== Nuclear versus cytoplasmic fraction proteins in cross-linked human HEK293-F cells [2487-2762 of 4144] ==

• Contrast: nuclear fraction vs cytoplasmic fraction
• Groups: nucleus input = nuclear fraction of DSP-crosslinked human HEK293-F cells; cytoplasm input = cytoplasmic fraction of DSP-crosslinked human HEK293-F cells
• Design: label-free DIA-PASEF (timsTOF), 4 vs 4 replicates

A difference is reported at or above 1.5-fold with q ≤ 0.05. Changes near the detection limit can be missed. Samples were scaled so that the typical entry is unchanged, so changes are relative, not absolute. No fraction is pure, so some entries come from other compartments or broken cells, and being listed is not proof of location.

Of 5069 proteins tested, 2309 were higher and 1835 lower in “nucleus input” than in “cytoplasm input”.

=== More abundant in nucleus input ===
• POLR1E (DNA-directed RNA polymerase I subunit RPA49): 4.8×, 4/4 agree, q=2e-09
• SPTBN1 (Spectrin beta chain, non-erythrocytic 1): 4.8×, 4/4 agree, q=5e-11
• DHX15 (ATP-dependent RNA helicase DHX15): 4.8×, 4/4 agree, q=1e-10
• PAPOLG (Poly(A) polymerase gamma): 4.7×, 4/4 agree, q=1e-08
• NSMCE2 (E3 SUMO-protein ligase NSE2): 4.7×, 4/4 agree, q=6e-07
• FIGNL1 (Fidgetin-like protein 1): 4.7×, 4/4 agree, q=1e-09
• SOX11 (Transcription factor SOX-11): 4.7×, 4/4 agree, q=2e-08
• CDH2 (Cadherin-2): 4.7×, 4/4 agree, q=4e-09
• EIF4A3 (Eukaryotic initiation factor 4A-III): 4.7×, 4/4 agree, q=6e-11
• PHF6 (PHD finger protein 6): 4.7×, 4/4 agree, q=4e-10
• RIOX1 (Ribosomal oxygenase 1): 4.7×, 4/4 agree, q=2e-07
• DHX37 (Probable ATP-dependent RNA helicase DHX37): 4.7×, 4/4 agree, q=9e-09
• SYF2 (Pre-mRNA-splicing factor SYF2): 4.6×, 4/4 agree, q=9e-10
• TERF2 (Telomeric repeat-binding factor 2): 4.6×, 4/4 agree, q=6e-10
• NDUFS1 (NADH-ubiquinone oxidoreductase 75 kDa subunit, mitochondrial): 4.6×, 4/4 agree, q=4e-08
• RTF1 (RNA polymerase-associated protein RTF1 homolog): 4.6×, 4/4 agree, q=2e-10
• ACTN2 (Alpha-actinin-2): 4.6×, 3/3 agree, q=1e-06
• PKP2 (Plakophilin-2): 4.6×, 4/4 agree, q=1e-08
• SRFBP1 (Serum response factor-binding protein 1): 4.6×, 4/4 agree, q=3e-06
• ZFP91 (E3 ubiquitin-protein ligase ZFP91): 4.6×, 4/4 agree, q=6e-07
• ERBIN (Erbin): 4.6×, 4/4 agree, q=8e-07
• PRPF39 (Pre-mRNA-processing factor 39): 4.6×, 4/4 agree, q=2e-08
• PTBP2 (Polypyrimidine tract-binding protein 2): 4.6×, 4/4 agree, q=1e-06
• DYNLL1 (Dynein light chain 1, cytoplasmic): 4.5×, 4/4 agree, q=6e-11
• MORC3 (MORC family CW-type zinc finger protein 3): 4.5×, 4/4 agree, q=3e-09
• RFTN1 (Raftlin): 4.5×, 4/4 agree, q=1e-07
• OGT (UDP-N-acetylglucosamine--peptide N-acetylglucosaminyltransferase 110 kDa subunit): 4.5×, 4/4 agree, q=9e-11
• TFAM (Transcription factor A, mitochondrial): 4.5×, 4/4 agree, q=1e-10
• NCAPG2 (Condensin-2 complex subunit G2): 4.5×, 4/4 agree, q=2e-09
• SVIL (Supervillin): 4.5×, 4/4 agree, q=1e-09
• ORC4 (Origin recognition complex subunit 4): 4.5×, 4/4 agree, q=2e-08
• HNRNPK (Heterogeneous nuclear ribonucleoprotein K): 4.5×, 4/4 agree, q=4e-11
• PPIL4 (Peptidyl-prolyl cis-trans isomerase-like 4): 4.5×, 4/4 agree, q=4e-10
• POP1 (Ribonucleases P/MRP protein subunit POP1): 4.4×, 4/4 agree, q=1e-09
• TM7SF2 (Delta(14)-sterol reductase TM7SF2): 4.4×, 4/4 agree, q=9e-08
• NELFB (Negative elongation factor B): 4.4×, 4/4 agree, q=7e-10
• ORC5 (Origin recognition complex subunit 5): 4.4×, 4/4 agree, q=3e-09
• TMEM165 (Putative divalent cation/proton antiporter TMEM165): 4.4×, 4/4 agree, q=4e-08
• SUMO2 (Small ubiquitin-related modifier 2): 4.4×, 4/4 agree, q=1e-09
• SCRIB (Protein scribble homolog): 4.4×, 4/4 agree, q=2e-10
• NELFE (Negative elongation factor E): 4.4×, 4/4 agree, q=4e-10
• PARN (Poly(A)-specific ribonuclease PARN): 4.4×, 4/4 agree, q=4e-09
• USP48 (Ubiquitin carboxyl-terminal hydrolase 48): 4.4×, 4/4 agree, q=1e-10
• NDUFA11 (NADH dehydrogenase [ubiquinone] 1 alpha subcomplex subunit 11): 4.4×, 4/4 agree, q=2e-07
• GLB1L2 (Beta-galactosidase-1-like protein 2): 4.4×, 4/4 agree, q=7e-08
• SEC16A (Protein transport protein Sec16A): 4.4×, 4/4 agree, q=5e-09
• YES1 (Tyrosine-protein kinase Yes): 4.4×, 4/4 agree, q=2e-09
• ACTR6 (Actin-related protein 6): 4.3×, 4/4 agree, q=1e-08
• EXOSC6 (Exosome complex component MTR3): 4.3×, 4/4 agree, q=2e-09
• MRGBP (MRG/MORF4L-binding protein): 4.3×, 4/4 agree, q=6e-08
• NDUFV2 (NADH dehydrogenase [ubiquinone] flavoprotein 2, mitochondrial): 4.3×, 4/4 agree, q=1e-06
• AAAS (Aladin): 4.3×, 4/4 agree, q=6e-11
• HLTF (Helicase-like transcription factor): 4.3×, 4/4 agree, q=2e-10
• NDUFA2 (NADH dehydrogenase [ubiquinone] 1 alpha subcomplex subunit 2): 4.3×, 4/4 agree, q=6e-07
• SCO1 (Protein SCO1 homolog, mitochondrial): 4.3×, 4/4 agree, q=9e-06
• POLE (DNA polymerase epsilon catalytic subunit A): 4.3×, 4/4 agree, q=8e-11
• COG1 (Conserved oligomeric Golgi complex subunit 1): 4.3×, 4/4 agree, q=1e-08
• SIX4 (Homeobox protein SIX4): 4.2×, 4/4 agree, q=0.0002
• POLR1F (DNA-directed RNA polymerase I subunit RPA43): 4.2×, 4/4 agree, q=3e-08
• NELFCD (Negative elongation factor C/D): 4.2×, 4/4 agree, q=2e-11
• EXOSC4 (Exosome complex component RRP41): 4.2×, 4/4 agree, q=6e-10
• PLEC (Plectin): 4.2×, 4/4 agree, q=2e-10
• ORC2 (Origin recognition complex subunit 2): 4.2×, 4/4 agree, q=3e-10
• PSMC3IP (Homologous-pairing protein 2 homolog): 4.2×, 4/4 agree, q=5e-05
• NDUFS7 (NADH dehydrogenase [ubiquinone] iron-sulfur protein 7, mitochondrial): 4.2×, 4/4 agree, q=6e-08
• SLFN11 (Schlafen family member 11): 4.2×, 4/4 agree, q=3e-10
• GNL3 (Guanine nucleotide-binding protein-like 3): 4.2×, 4/4 agree, q=2e-09
• LUC7L2 (Putative RNA-binding protein Luc7-like 2): 4.2×, 4/4 agree, q=1e-09
• TMA16 (Translation machinery-associated protein 16): 4.2×, 4/4 agree, q=4e-10
• DAXX (Death domain-associated protein 6): 4.2×, 4/4 agree, q=2e-09
• PPIL1 (Peptidyl-prolyl cis-trans isomerase-like 1): 4.2×, 4/4 agree, q=1e-08
• NDUFS2 (NADH dehydrogenase [ubiquinone] iron-sulfur protein 2, mitochondrial): 4.2×, 4/4 agree, q=3e-07
• EXOSC5 (Exosome complex component RRP46): 4.2×, 4/4 agree, q=1e-09
• PPIE (Peptidyl-prolyl cis-trans isomerase E): 4.2×, 4/4 agree, q=6e-10
• ZNF207 (BUB3-interacting and GLEBS motif-containing protein ZNF207): 4.2×, 4/4 agree, q=6e-09
• RTF2 (Replication termination factor 2): 4.2×, 4/4 agree, q=3e-08
• ZBED1 (E3 SUMO-protein ligase ZBED1): 4.1×, 4/4 agree, q=3e-07
• EXOSC8 (Exosome complex component RRP43): 4.1×, 4/4 agree, q=9e-10
• RAP2C (Ras-related protein Rap-2c): 4.1×, 4/4 agree, q=9e-05
• NDC1 (Nucleoporin NDC1): 4.1×, 4/4 agree, q=2e-10
• ARNT (Aryl hydrocarbon receptor nuclear translocator): 4.1×, 4/4 agree, q=8e-09
• RPP38 (Ribonuclease P protein subunit p38): 4.1×, 4/4 agree, q=4e-08
• TIPIN (TIMELESS-interacting protein): 4.1×, 4/4 agree, q=3e-08
• MNAT1 (CDK-activating kinase assembly factor MAT1): 4.1×, 4/4 agree, q=2e-09
• EXOSC9 (Exosome complex component RRP45): 4.1×, 4/4 agree, q=8e-10
• GTF3C6 (General transcription factor 3C polypeptide 6): 4.1×, 4/4 agree, q=3e-07
• MASTL (Serine/threonine-protein kinase greatwall): 4.1×, 4/4 agree, q=3e-08
• ORC3 (Origin recognition complex subunit 3): 4.1×, 4/4 agree, q=5e-10
• SLIT2 (Slit homolog 2 protein): 4.1×, 4/4 agree, q=2e-10
• BRIP1 (Fanconi anemia group J protein): 4×, 4/4 agree, q=4e-08
• TIA1 (Cytotoxic granule associated RNA binding protein TIA1): 4×, 4/4 agree, q=2e-10
• SP3 (Transcription factor Sp3): 4×, 4/4 agree, q=1e-07
• ITPR3 (Inositol 1,4,5-trisphosphate-gated calcium channel ITPR3): 4×, 4/4 agree, q=3e-09
• NDUFS3 (NADH dehydrogenase [ubiquinone] iron-sulfur protein 3, mitochondrial): 4×, 4/4 agree, q=3e-07
• SPDL1 (Protein Spindly): 4×, 4/4 agree, q=4e-09
• SNTB2 (Beta-2-syntrophin): 4×, 4/4 agree, q=4e-09
• ZNF830 (Zinc finger protein 830): 4×, 4/4 agree, q=4e-08
• CREB1 (Cyclic AMP-responsive element-binding protein 1): 4×, 4/4 agree, q=3e-09
• EXOSC2 (Exosome complex component RRP4): 4×, 4/4 agree, q=2e-09
• MOXD1 (DBH-like monooxygenase protein 1): 4×, 4/4 agree, q=4e-08
• OPA1 (Dynamin-like GTPase OPA1, mitochondrial): 4×, 4/4 agree, q=2e-08
• SPIN1 (Spindlin-1): 4×, 4/4 agree, q=9e-08
• PMS1 (PMS1 protein homolog 1): 3.9×, 4/4 agree, q=1e-07
• POLR1A (DNA-directed RNA polymerase I subunit RPA1): 3.9×, 4/4 agree, q=7e-10
• KIAA2013 (Uncharacterized protein KIAA2013): 3.9×, 4/4 agree, q=1e-08
• NDUFA8 (NADH dehydrogenase [ubiquinone] 1 alpha subcomplex subunit 8): 3.9×, 4/4 agree, q=3e-07
• XRCC1 (DNA repair protein XRCC1): 3.9×, 4/4 agree, q=2e-09
• CCNH (Cyclin-H): 3.9×, 4/4 agree, q=4e-07
• PRC1 (Protein regulator of cytokinesis 1): 3.9×, 4/4 agree, q=3e-08
• TIMM23 (Mitochondrial import inner membrane translocase subunit Tim23): 3.9×, 4/4 agree, q=1e-06
• POP5 (Ribonuclease P/MRP protein subunit POP5): 3.9×, 4/4 agree, q=3e-08
• PUF60 (Poly(U)-binding-splicing factor PUF60): 3.9×, 4/4 agree, q=3e-11
• LSM4 (U6 snRNA-associated Sm-like protein LSm4): 3.9×, 4/4 agree, q=4e-10
• HIGD1A (HIG1 domain family member 1A, mitochondrial): 3.9×, 4/4 agree, q=5e-07
• UBR5 (E3 ubiquitin-protein ligase UBR5): 3.9×, 4/4 agree, q=9e-10
• CDC45 (Cell division control protein 45 homolog): 3.9×, 4/4 agree, q=9e-09
• FANCD2 (Fanconi anemia group D2 protein): 3.8×, 4/4 agree, q=6e-09
• TM9SF4 (Transmembrane 9 superfamily member 4): 3.8×, 4/4 agree, q=2e-07
• TMEM11 (Transmembrane protein 11, mitochondrial): 3.8×, 4/4 agree, q=8e-06
• GLG1 (Golgi apparatus protein 1): 3.8×, 4/4 agree, q=2e-08
• HELLS (Lymphoid-specific helicase): 3.8×, 4/4 agree, q=1e-09
• MIA3 (Transport and Golgi organization protein 1 homolog): 3.8×, 4/4 agree, q=1e-09
• PKP3 (Plakophilin-3): 3.8×, 4/4 agree, q=2e-07
• UACA (Uveal autoantigen with coiled-coil domains and ankyrin repeats): 3.8×, 4/4 agree, q=2e-09
• GPC4 (Glypican-4): 3.8×, 4/4 agree, q=5e-09
• FANCG (Fanconi anemia group G protein): 3.8×, 4/4 agree, q=6e-06
• LIG3 (DNA ligase 3): 3.8×, 4/4 agree, q=7e-10
• MRPL49 (Large ribosomal subunit protein mL49): 3.8×, 4/4 agree, q=4e-08
• NDUFV1 (NADH dehydrogenase [ubiquinone] flavoprotein 1, mitochondrial): 3.8×, 4/4 agree, q=3e-07
• CNTN1 (Contactin-1): 3.7×, 4/4 agree, q=2e-06
• ANLN (Anillin): 3.7×, 4/4 agree, q=2e-09
• NXT1 (NTF2-related export protein 1): 3.7×, 4/4 agree, q=3e-06
• SYNCRIP (Heterogeneous nuclear ribonucleoprotein Q): 3.7×, 4/4 agree, q=1e-10
• ZCRB1 (Zinc finger CCHC-type and RNA-binding motif-containing protein 1): 3.7×, 4/4 agree, q=3e-06
• POLE2 (DNA polymerase epsilon subunit 2): 3.7×, 4/4 agree, q=5e-08
• FANCE (Fanconi anemia group E protein): 3.7×, 4/4 agree, q=4e-05
• NCOA6 (Nuclear receptor coactivator 6): 3.7×, 4/4 agree, q=1e-07
• DDA1 (DET1- and DDB1-associated protein 1): 3.7×, 3/3 agree, q=5e-06

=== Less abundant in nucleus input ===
• HSD17B4 (Peroxisomal multifunctional enzyme type 2): 3.1×, 4/4 agree, q=4e-09
• TTC4 (Tetratricopeptide repeat protein 4): 3.1×, 4/4 agree, q=1e-09
• ATG5 (Autophagy protein 5): 3.1×, 2/2 agree, q=7e-05
• G3BP1 (Ras GTPase-activating protein-binding protein 1): 3.1×, 4/4 agree, q=2e-09
• UBE4B (Ubiquitin conjugation factor E4 B): 3.1×, 3/3 agree, q=2e-07
• DHFR (Dihydrofolate reductase): 3.1×, 4/4 agree, q=1e-09
• HSD17B8 ((3R)-3-hydroxyacyl-CoA dehydrogenase): 3.1×, 4/4 agree, q=2e-07
• HDGF (Hepatoma-derived growth factor): 3.1×, 4/4 agree, q=4e-08
• GLUL (Glutamine synthetase): 3.1×, 4/4 agree, q=2e-10
• EIF3I (Eukaryotic translation initiation factor 3 subunit I): 3.1×, 4/4 agree, q=6e-10
• HSPA4L (Heat shock 70 kDa protein 4L): 3.1×, 4/4 agree, q=3e-10
• EIF3K (Eukaryotic translation initiation factor 3 subunit K): 3.1×, 4/4 agree, q=4e-09
• NUDT3 (Diphosphoinositol polyphosphate phosphohydrolase 1): 3.1×, 2/2 agree, q=3e-05
• PPCS (Phosphopantothenate--cysteine ligase): 3.1×, 3/3 agree, q=5e-07
• YWHAQ (14-3-3 protein theta): 3.1×, 4/4 agree, q=3e-10
• PANK3 (Pantothenate kinase 3): 3.1×, 2/2 agree, q=8e-06
• SACM1L (Phosphatidylinositol-3-phosphatase SAC1): 3.1×, 4/4 agree, q=8e-08
• MAP2K3 (Dual specificity mitogen-activated protein kinase kinase 3): 3.1×, 2/2 agree, q=1e-05
• PPIB (Peptidyl-prolyl cis-trans isomerase B): 3.1×, 4/4 agree, q=2e-10
• CHMP4B (Charged multivesicular body protein 4b): 3.1×, 4/4 agree, q=1e-08
• COASY (Bifunctional coenzyme A synthase): 3.1×, 4/4 agree, q=2e-08
• TBRG4 (FAST kinase domain-containing protein 4): 3.1×, 2/2 agree, q=2e-06
• ERCC6L (DNA excision repair protein ERCC-6-like): 3.1×, 2/2 agree, q=3e-06
• RAB32 (Ras-related protein Rab-32): 3×, 3/3 agree, q=8e-07
• PIH1D1 (PIH1 domain-containing protein 1): 3×, 4/4 agree, q=1e-07
• KLC1 (Kinesin light chain 1): 3×, 4/4 agree, q=6e-09
• TES (Testin): 3×, 4/4 agree, q=5e-09
• RABGGTB (Geranylgeranyl transferase type-2 subunit beta): 3×, 3/3 agree, q=2e-06
• RAB10 (Ras-related protein Rab-10): 3×, 4/4 agree, q=2e-08
• RRAGC (Ras-related GTP-binding protein C): 3×, 3/3 agree, q=4e-07
• CPNE3 (Copine-3): 3×, 4/4 agree, q=1e-09
• EIF4G2 (Eukaryotic translation initiation factor 4 gamma 2): 3×, 4/4 agree, q=8e-09
• RPSA (Small ribosomal subunit protein uS2): 3×, 4/4 agree, q=5e-10
• GMDS (GDP-mannose 4,6 dehydratase): 3×, 4/4 agree, q=4e-07
• TXN (Thioredoxin): 3×, 4/4 agree, q=4e-10
• ASPH (Aspartyl/asparaginyl beta-hydroxylase): 3×, 4/4 agree, q=2e-06
• ARL1 (ADP-ribosylation factor-like protein 1): 3×, 4/4 agree, q=7e-06
• UBE2M (NEDD8-conjugating enzyme Ubc12): 3×, 4/4 agree, q=6e-09
• SHTN1 (Shootin-1): 3×, 4/4 agree, q=3e-09
• NCSTN (Nicastrin): 3×, 4/4 agree, q=4e-07
• GPN1 (GPN-loop GTPase 1): 3×, 3/3 agree, q=4e-07
• CRLF3 (Cytokine receptor-like factor 3): 3×, 2/2 agree, q=4e-06
• DYNLT1 (Dynein light chain Tctex-type 1): 3×, 4/4 agree, q=8e-08
• SKIC2 (Superkiller complex protein 2): 3×, 4/4 agree, q=2e-09
• PPP6R1 (Serine/threonine-protein phosphatase 6 regulatory subunit 1): 3×, 2/2 agree, q=5e-06
• TAMM41 (Phosphatidate cytidylyltransferase, mitochondrial): 3×, 4/4 agree, q=1e-05
• ADISSP (Adipose-secreted signaling protein): 3×, 4/4 agree, q=9e-08
• RPS24 (Small ribosomal subunit protein eS24): 3×, 4/4 agree, q=1e-09
• URI1 (Unconventional prefoldin RPB5 interactor 1): 2.9×, 4/4 agree, q=2e-08
• UBQLN2 (Ubiquilin-2): 2.9×, 4/4 agree, q=2e-08
• METTL2B (tRNA N(3)-cytidine methyltransferase METTL2B): 2.9×, 3/3 agree, q=2e-05
• DPP9 (Dipeptidyl peptidase 9): 2.9×, 2/2 agree, q=0.0001
• PRKAR1A (cAMP-dependent protein kinase type I-alpha regulatory subunit): 2.9×, 4/4 agree, q=2e-08
• G3BP2 (Ras GTPase-activating protein-binding protein 2): 2.9×, 4/4 agree, q=4e-09
• UGGT1 (UDP-glucose:glycoprotein glucosyltransferase 1): 2.9×, 4/4 agree, q=1e-09
• CLPX (ATP-dependent clpX-like chaperone, mitochondrial): 2.9×, 3/3 agree, q=1e-05
• NTPCR (Cancer-related nucleoside-triphosphatase): 2.9×, 4/4 agree, q=4e-09
• ARMC6 (Armadillo repeat-containing protein 6): 2.9×, 4/4 agree, q=1e-05
• LRRC40 (Leucine-rich repeat-containing protein 40): 2.9×, 4/4 agree, q=5e-10
• UBFD1 (Ubiquitin domain-containing protein UBFD1): 2.9×, 3/3 agree, q=6e-06
• BOLA2 (BolA-like protein 2): 2.9×, 4/4 agree, q=1e-07
• PABPC4 (Polyadenylate-binding protein): 2.9×, 4/4 agree, q=5e-09
• PAM16 (Coronin): 2.9×, 4/4 agree, q=1e-08
• GPHN (Gephyrin): 2.9×, 4/4 agree, q=2e-08
• WBP2 (WW domain-binding protein 2): 2.9×, 4/4 agree, q=5e-08
• YRDC (Threonylcarbamoyl-AMP synthase): 2.9×, 4/4 agree, q=1e-08
• MVK (Mevalonate kinase): 2.9×, 4/4 agree, q=5e-07
• PPP6C (Serine/threonine-protein phosphatase 6 catalytic subunit): 2.9×, 4/4 agree, q=3e-08
• SBDS (Ribosome maturation protein SBDS): 2.9×, 4/4 agree, q=3e-07
• EEFSEC (Selenocysteine-specific elongation factor): 2.9×, 4/4 agree, q=1e-08
• SKIC3 (Superkiller complex protein 3): 2.9×, 4/4 agree, q=7e-09
• WDR77 (Methylosome protein WDR77): 2.9×, 4/4 agree, q=2e-09
• PPP2R1A (Serine/threonine-protein phosphatase 2A 65 kDa regulatory subunit A alpha isoform): 2.9×, 4/4 agree, q=3e-10
• ANXA11 (Annexin A11): 2.9×, 4/4 agree, q=2e-09
• KARS1 (Lysine--tRNA ligase): 2.9×, 4/4 agree, q=1e-09
• HADHA (Trifunctional enzyme subunit alpha, mitochondrial): 2.9×, 4/4 agree, q=9e-08
• DLGAP5 (Disks large-associated protein 5): 2.9×, 4/4 agree, q=9e-09
• OGA (Protein O-GlcNAcase): 2.9×, 4/4 agree, q=2e-08
• CLUH (Clustered mitochondria protein homolog): 2.9×, 4/4 agree, q=5e-09
• CPOX (Oxygen-dependent coproporphyrinogen-III oxidase, mitochondrial): 2.9×, 4/4 agree, q=4e-08
• RRAGA (Ras-related GTP-binding protein A): 2.9×, 4/4 agree, q=9e-08
• IQGAP1 (Ras GTPase-activating-like protein IQGAP1): 2.8×, 4/4 agree, q=1e-09
• XYLB (Xylulose kinase): 2.8×, 2/2 agree, q=7e-05
• GEMIN5 (Gem-associated protein 5): 2.8×, 4/4 agree, q=7e-09
• FAF1 (FAS-associated factor 1): 2.8×, 4/4 agree, q=4e-09
• DFFA (DNA fragmentation factor subunit alpha): 2.8×, 4/4 agree, q=5e-09
• ELP1 (Elongator complex protein 1): 2.8×, 4/4 agree, q=2e-09
• NEK9 (Serine/threonine-protein kinase Nek9): 2.8×, 4/4 agree, q=3e-08
• ARHGEF2 (Rho guanine nucleotide exchange factor 2): 2.8×, 4/4 agree, q=8e-09
• ZNG1B (Zinc-regulated GTPase metalloprotein activator 1B): 2.8×, 4/4 agree, q=2e-08
• EPRS1 (Bifunctional glutamate/proline--tRNA ligase): 2.8×, 4/4 agree, q=9e-10
• KIF5B (Kinesin-1 heavy chain): 2.8×, 4/4 agree, q=2e-09
• OVCA2 (Esterase OVCA2): 2.8×, 4/4 agree, q=3e-07
• WDR1 (WD repeat-containing protein 1): 2.8×, 4/4 agree, q=9e-10
• AFG2B (ATPase family gene 2 protein homolog B): 2.8×, 3/3 agree, q=3e-06
• DNAJC13 (DnaJ homolog subfamily C member 13): 2.8×, 4/4 agree, q=1e-06
• WNK1 (Serine/threonine-protein kinase WNK1): 2.8×, 4/4 agree, q=4e-08
• FIS1 (Mitochondrial fission 1 protein): 2.8×, 4/4 agree, q=2e-06
• SNX18 (Sorting nexin-18): 2.8×, 2/2 agree, q=1e-06
• EIF3H (Eukaryotic translation initiation factor 3 subunit H): 2.8×, 4/4 agree, q=1e-08
• HIKESHI (Protein Hikeshi): 2.8×, 4/4 agree, q=3e-05
• TLN1 (Talin-1): 2.8×, 4/4 agree, q=1e-09
• LMF2 (Lipase maturation factor 2): 2.8×, 2/2 agree, q=0.0005
• MAT2B (Methionine adenosyltransferase 2 subunit beta): 2.8×, 4/4 agree, q=2e-08
• GLRX3 (Glutaredoxin-3): 2.8×, 4/4 agree, q=1e-09
• AP3B1 (AP-3 complex subunit beta-1): 2.8×, 4/4 agree, q=6e-09
• SERBP1 (SERPINE1 mRNA-binding protein 1): 2.8×, 4/4 agree, q=2e-09
• RPS29 (Small ribosomal subunit protein uS14): 2.8×, 4/4 agree, q=1e-06
• DYNLRB1 (Dynein light chain roadblock-type 1): 2.8×, 4/4 agree, q=9e-09
• MSN (Moesin): 2.8×, 4/4 agree, q=4e-10
• UNC45A (Protein unc-45 homolog A): 2.8×, 4/4 agree, q=3e-09
• LRATD2 (Protein LRATD2): 2.8×, 4/4 agree, q=8e-07
• RPS6KA3 (Ribosomal protein S6 kinase alpha-3): 2.8×, 4/4 agree, q=6e-09
• YWHAH (14-3-3 protein eta): 2.8×, 4/4 agree, q=2e-09
• PDCD10 (Programmed cell death protein 10): 2.8×, 4/4 agree, q=1e-08
• RUFY3 (Protein RUFY3): 2.8×, 3/3 agree, q=2e-05
• TWF2 (Twinfilin-2): 2.8×, 4/4 agree, q=9e-09
• MEAK7 (MTOR-associated protein MEAK7): 2.8×, 4/4 agree, q=2e-06
• TPD52L1 (Tumor protein D53): 2.8×, 4/4 agree, q=8e-06
• GCA (Grancalcin): 2.8×, 4/4 agree, q=2e-07
• HS1BP3 (HCLS1-binding protein 3): 2.8×, 2/2 agree, q=3e-06
• PSMG1 (Proteasome assembly chaperone 1): 2.8×, 4/4 agree, q=1e-08
• RABEP1 (Rab GTPase-binding effector protein 1): 2.8×, 4/4 agree, q=5e-07
• PSMA2 (Proteasome subunit alpha type-2): 2.7×, 4/4 agree, q=6e-10
• PM20D2 (Xaa-Arg dipeptidase): 2.7×, 4/4 agree, q=3e-07
• IST1 (IST1 homolog): 2.7×, 2/2 agree, q=1e-06
• MARCKSL1 (MARCKS-related protein): 2.7×, 4/4 agree, q=5e-07
• CDC34 (Ubiquitin-conjugating enzyme E2 R1): 2.7×, 2/2 agree, q=3e-06
• NTMT1 (N-terminal Xaa-Pro-Lys N-methyltransferase 1): 2.7×, 4/4 agree, q=7e-09
• CRK (Adapter molecule crk): 2.7×, 4/4 agree, q=1e-08
• EIF3E (Eukaryotic translation initiation factor 3 subunit E): 2.7×, 4/4 agree, q=7e-09
• ERP44 (Endoplasmic reticulum resident protein 44): 2.7×, 4/4 agree, q=7e-09
• PNPT1 (Polyribonucleotide nucleotidyltransferase 1, mitochondrial): 2.7×, 4/4 agree, q=8e-08
• PSMB3 (Proteasome subunit beta type-3): 2.7×, 4/4 agree, q=3e-09
• KLC4 (Kinesin light chain 4): 2.7×, 4/4 agree, q=1e-07
• UBXN1 (UBX domain-containing protein 1): 2.7×, 4/4 agree, q=2e-09
• PITPNB (Phosphatidylinositol transfer protein beta isoform): 2.7×, 4/4 agree, q=2e-09
• ARFGAP1 (ADP-ribosylation factor GTPase-activating protein 1): 2.7×, 4/4 agree, q=1e-08